# Thyroid adenoma-associated protein-like protein (RHTO_04141) in Rhodotorula toruloides

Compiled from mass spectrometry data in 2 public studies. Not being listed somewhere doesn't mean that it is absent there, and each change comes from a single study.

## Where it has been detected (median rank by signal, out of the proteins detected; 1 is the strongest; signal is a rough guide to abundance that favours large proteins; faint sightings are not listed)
  cultured cells [#1100 of 3000 (2 studies, 630 to 1500)]

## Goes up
  Rhodotorula toruloides cells grown on xylose in batch bioreactors; adapted strain with 20 mmol/L H2O2 (171 h) vs parental strain without H2O2 (168 h), both in late stationary phase: 1.7× (n=3)

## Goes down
  Rhodotorula toruloides cells grown on xylose in batch bioreactors; 120 h stationary phase vs 48 h exponential phase: 1.7× (n=3)
  Rhodotorula toruloides cells grown on xylose in batch bioreactors; 168 h late stationary phase vs 48 h exponential phase: 1.7× (n=3)